Title: Amino acids in serum of control floxed mice given saline

Serum was collected from control mice carrying floxed insulin receptor alleles, with or without floxed IGF-1 receptor alleles, but no muscle deletion. They were the vehicle-treated controls in a study of how muscle insulin and IGF-1 signalling and protein degradation shape circulating amino acids. Amino acids and related metabolites were quantified by targeted LC-MS/MS.

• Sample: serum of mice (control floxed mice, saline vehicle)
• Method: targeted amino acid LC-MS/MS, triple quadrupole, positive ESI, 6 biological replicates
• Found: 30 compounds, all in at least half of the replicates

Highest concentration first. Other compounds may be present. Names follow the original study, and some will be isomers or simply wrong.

1. Alanine
2. Taurine
3. Glutamine
4. Glycine
5. Lysine
6. Valine
7. Serine
8. Threonine
9. Proline
10. Tyrosine
11. Arginine
12. Methionine
13. Citrulline
14. Asparagine
15. Ornithine
16. Histidine
17. Glutamic acid
18. Hydroxyproline
19. Ethanolamine
20. Cystine
21. Aspartic acid
22. 3-Methylhistidine
23. 2-Aminoadipic acid
24. Phosphoethanolamine
25. 2-Aminobutyric acid
26. Cystathionine
27. beta-Alanine
28. Sarcosine
29. Hydroxylysine
30. 4-Aminobutyric acid

This pattern is typical of mouse plasma, where taurine circulates at much higher levels than in humans.